dhaK, Putative dihydroxyacetone kinase, N-terminal domain, Klebsiella pneumoniae [A6TEA9]

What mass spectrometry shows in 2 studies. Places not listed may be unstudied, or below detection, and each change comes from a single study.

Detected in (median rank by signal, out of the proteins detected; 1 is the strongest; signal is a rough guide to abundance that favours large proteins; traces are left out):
cultured cells: rank 530 of 1900 (2 studies, 300 to 760)

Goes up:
PaDBS1R1 (5.8 µmol/L) vs untreated, in sensitive strain [PaDBS1R1-sensitive Klebsiella pneumoniae grown in LB medium]: 2.2x (n=3)

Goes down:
resistant vs sensitive strain, both grown with 5.8 µmol/L PaDBS1R1 [PaDBS1R1-resistant Klebsiella pneumoniae grown in LB medium vs PaDBS1R1-sensitive Klebsiella pneumoniae grown in LB medium]: 3.6x (n=3)